Title: Os05g0541900 (Os05g0541900 protein), Oryza sativa [Q5TKP2]

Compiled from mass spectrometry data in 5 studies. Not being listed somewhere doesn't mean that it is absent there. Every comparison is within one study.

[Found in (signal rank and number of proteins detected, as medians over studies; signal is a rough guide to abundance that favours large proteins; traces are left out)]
* seedling | no. 300 of 4200 (1 study)
* shoot (Oryza sativa with Rhizoctonia solani) | no. 1000 of 4300 (1 study)
* leaf | no. 1400 of 6200 (3 studies, 380 to 4300)
* shoot | no. 1300 of 4300 (1 study)

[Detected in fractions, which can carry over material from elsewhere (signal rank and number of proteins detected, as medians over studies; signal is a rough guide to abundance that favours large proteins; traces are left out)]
* shoot, extracellular vesicles | no. 340 of 3900 (1 study)
* shoot, extracellular vesicles (Oryza sativa with Rhizoctonia solani) | no. 590 of 3300 (1 study)